## HDGF, Heparin binding growth factor, Macaca mulatta

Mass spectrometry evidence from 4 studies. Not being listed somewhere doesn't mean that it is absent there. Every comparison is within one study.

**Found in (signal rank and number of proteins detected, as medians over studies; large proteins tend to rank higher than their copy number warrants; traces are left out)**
  thymus | no. 510 of 6800 (1 study)
  uterus | no. 610 of 4800 (1 study)
  fallopian tube | no. 720 of 6400 (1 study)
  pituitary gland | no. 800 of 7200 (1 study)
  skin of back | no. 710 of 5300 (1 study)
  lung | no. 790 of 6200 (1 study)
  primary visual cortex | no. 370 of 1200 (1 study)
  spleen | no. 860 of 6400 (1 study)
  stomach | no. 1000 of 6600 (1 study)
  ovary | no. 820 of 4400 (1 study)
  pancreas | no. 910 of 5300 (1 study)
  cecum | no. 1100 of 6500 (1 study)
  duodenum | no. 1100 of 5900 (1 study)
  adrenal gland | no. 1300 of 7100 (1 study)
  entorhinal cortex | no. 590 of 1300 (1 study)
  kidney | no. 1300 of 5900 (1 study)
  thyroid gland | no. 1200 of 5000 (1 study)
  liver | no. 1200 of 4900 (1 study)
  ileocecum | no. 1300 of 5300 (1 study)
  carotid artery | no. 1300 of 4500 (1 study)
  dorsolateral prefrontal cortex | no. 680 of 1100 (1 study)
  facial skin | no. 1200 of 3400 (1 study)
  aortic arch | no. 1400 of 4800 (1 study)
  femoral artery | no. 1600 of 3500 (1 study)
  superior temporal gyrus | no. 2300 of 6000 (1 study)
  hippocampus | no. 2300 of 5800 (1 study)
  skeletal muscle | no. 1400 of 2000 (1 study)
  frontal pole | no. 2500 of 6000 (1 study)
  supramarginal gyrus | no. 2500 of 6200 (1 study)
  femoral vein | no. 2000 of 3300 (1 study)
  hypothalamus | no. 3200 of 6100 (1 study)

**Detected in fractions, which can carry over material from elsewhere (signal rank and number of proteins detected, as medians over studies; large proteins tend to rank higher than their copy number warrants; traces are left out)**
  prefrontal cortex, heat-stable fraction | no. 100 of 1200 (1 study)

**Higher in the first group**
  gestation day 110 vs day 85 — albumin-depleted amniotic fluid from pregnant rhesus macaques — 2x (n=7)
  gestation day 135 vs day 85 — albumin-depleted amniotic fluid from pregnant rhesus macaques — 1.8x (n=7)